# Uncharacterized protein (C17G1.2), Caenorhabditis elegans [Q93240]

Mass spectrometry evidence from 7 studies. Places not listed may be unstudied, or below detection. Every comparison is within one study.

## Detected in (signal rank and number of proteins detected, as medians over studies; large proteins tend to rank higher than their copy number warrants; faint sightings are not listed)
  gonad | no. 1700 of 2500 (1 study)
  whole body | no. 2400 of 5100 (2 studies, 1800 to 3000)
  whole organism | no. 2800 of 4700 (2 studies)

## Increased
  day 15 vs day 1 of adulthood, wild type [whole adult C. elegans worms]: 2x (n=4)
  adult day 12 vs adult day 2, both control RNAi [whole adult Caenorhabditis elegans worms fed E. coli HT115]: 2.8x (n=5)
  cisplatin (300 ug/ml, 6 h) vs untreated [1-day-old adult Caenorhabditis elegans wild-type worms]: 2.6x (n=4)